MYLK3 (myosin light chain kinase 3) in Equus caballus

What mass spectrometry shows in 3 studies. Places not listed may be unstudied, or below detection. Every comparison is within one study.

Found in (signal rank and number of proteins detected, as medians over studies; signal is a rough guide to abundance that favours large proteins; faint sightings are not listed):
right ventricle: #550 of 4600 (1 study)
right atrium: #900 of 3900 (2 studies, 570 to 1200)
left ventricle: #960 of 3600 (2 studies, 600 to 1300)
left atrium: #1200 of 3100 (3 studies, 570 to 1300)